Title: Rattus norvegicus Npc2 (NPC intracellular cholesterol transporter 2)

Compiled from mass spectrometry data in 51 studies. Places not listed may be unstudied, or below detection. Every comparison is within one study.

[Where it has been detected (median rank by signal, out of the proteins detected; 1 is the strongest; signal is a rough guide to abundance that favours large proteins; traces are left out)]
NR8383 cells — #220 of 6000 (1 study)
bone marrow mesenchymal stromal cells — #280 of 7300 (1 study)
kidney tubules — #260 of 5900 (1 study)
cerebrospinal fluid — #78 of 480 (1 study)
bronchoalveolar lavage fluid — #210 of 1100 (1 study)
Sertoli cells — #470 of 4400 (1 study)
intestinal fluid — #170 of 480 (1 study)
glomerulus — #770 of 6200 (1 study)
lung — #1100 of 7600 (2 studies, 400 to 1800)
atrial cardiomyocytes — #860 of 4400 (1 study)
kidney — #1100 of 6200 (4 studies, 230 to 2800)
cardiomyocytes — #900 of 4000 (3 studies, 660 to 1100)
cultured neuronal cells — #1200 of 6300 (1 study)
cardiac fibroblasts — #910 of 2800 (1 study)
neurointermediate lobe of pituitary — #1600 of 7400 (2 studies, 1400 to 1700)
testis — #1200 of 4400 (2 studies, 240 to 2200)
PC12 cells — #1200 of 3700 (2 studies)
astrocytes — #1200 of 3700 (1 study)
spermatocytes — #1400 of 4300 (1 study)
liver — #1400 of 3700 (5 studies, 720 to 1900)
colon — #1000 of 1800 (1 study)
spermatids — #1700 of 4200 (1 study)
cardiomyocyte-neuron co-culture — #1300 of 2500 (1 study)
urine — #1200 of 1900 (1 study)
cortical neurons — #1900 of 4700 (1 study)
submandibular gland — #2200 of 4700 (1 study)
brain — #2800 of 6100 (2 studies, 2200 to 3400)
right atrium — #2800 of 5700 (1 study)
spinal cord — #3100 of 6700 (2 studies, 2600 to 3500)
heart — #3000 of 5500 (4 studies, 2500 to 3900)
trigeminal ganglion — #2900 of 4800 (1 study)
right ventricle — #3000 of 5300 (1 study)
left atrium — #3200 of 5600 (1 study)
INS-1 cells — #3000 of 4600 (1 study)
left ventricle — #3400 of 5400 (1 study)
medial amygdala — #3100 of 4500 (1 study)
frontal cortex — #4000 of 6700 (1 study)
hippocampus — #4700 of 8900 (2 studies, 3700 to 5800)

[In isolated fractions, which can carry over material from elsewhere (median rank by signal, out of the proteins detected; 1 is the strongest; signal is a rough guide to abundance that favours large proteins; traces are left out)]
cultured neuronal cells, culture medium — #120 of 2900 (1 study)
outer renal cortex, depleted of abundant proteins — #160 of 1500 (1 study)
juxtamedullary renal cortex, depleted of abundant proteins — #180 of 1500 (1 study)

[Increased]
MCAO with 7 days reperfusion vs sham [right cerebral cortex of adult rats]: 2.6x (n=4)
MCAO with 14 days reperfusion vs sham [right cerebral cortex of adult rats]: 1.7x (n=4)
TNBS-induced ulcerative colitis vs untreated control [colon tissue of rats]: 1.7x (n=3)
doxorubicin vs saline [hearts of young Sprague-Dawley rats, males and females pooled]: 1.5x (n=6)
NHE6 knockout vs wild type [hippocampus of young (1.5-month-old) male rats]: 1.3x (n=7)
NHE6 knockout vs wild type [hippocampus of 8.5-month-old male rats]: 1.9x (n=7)
1 day of differentiation vs undifferentiated myoblasts [membrane-enriched fraction of rat L6 myoblast cell line differentiated into myotubes]: 1.3x (n=3)
3 days of differentiation vs undifferentiated myoblasts [membrane-enriched fraction of rat L6 myoblast cell line differentiated into myotubes]: 2.7x (n=3)
7-day myotubes vs undifferentiated myoblasts [membrane-enriched fraction of rat L6 myoblast cell line differentiated into myotubes]: 2.4x (n=3)
pork protein diet vs casein diet [liver of male Sprague-Dawley rats]: 1.7x (n=10)
24 h after oleic acid vs before treatment [lung tissue of rats]: 2x (n=3)

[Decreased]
bile acid diet (1% w/w, 10 days) vs control diet [colonic epithelial cells isolated from male Wistar Munich rats]: 1.4x (n=5)

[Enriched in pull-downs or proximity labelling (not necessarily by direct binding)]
UV crosslinking vs no UV, after pacSph labelling [streptavidin pull-downs of pacSph-labelled sphingolipid-protein complexes from Sgpl1-knockout rat Ins1E cells]: 11x (n=4, technical repeats)

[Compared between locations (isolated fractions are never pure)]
brain vs liver [Rattus norvegicus]: quantified only in liver (n=3)
defect callus with scaffold vs contralateral bone, diabetic rats, 21 days [femoral bone tissue of rats]: 1.4x higher (n=4)
kidney vs liver [Rattus norvegicus]: 3.3x higher (n=3)
tubules vs glomeruli, after ex vivo perifusion [Rattus norvegicus]: 5.5x higher (n=3)